Bordetella pertussis sphB1 Autotransporter subtilisin-like protease [Q7W0C9]

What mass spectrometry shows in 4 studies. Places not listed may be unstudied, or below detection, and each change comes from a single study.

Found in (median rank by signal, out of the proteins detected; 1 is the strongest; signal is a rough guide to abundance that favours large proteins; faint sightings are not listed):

cultured cells — #280 of 1500 (4 studies, 200 to 340)

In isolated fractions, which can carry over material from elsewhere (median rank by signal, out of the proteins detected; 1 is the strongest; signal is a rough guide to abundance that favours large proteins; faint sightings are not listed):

cultured cells, culture medium — #34 of 710 (1 study)

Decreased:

Bordetella pertussis Tohama I bacterial cells grown in Stainer-Scholte medium; JN1 rplN 5'-UTR mutant vs wild type: 3.7-fold (n=3)
TCA-precipitated culture supernatant of Bordetella pertussis Tohama I grown in Stainer-Scholte medium; JN1 rplN 5'-UTR mutant vs wild type: 4.2-fold (n=3)
Bordetella pertussis Tohama I cells grown in Stainer-Scholte medium; 50 mM MgSO4 modulating conditions vs non-modulating conditions, in wild type: 4.9-fold (n=5)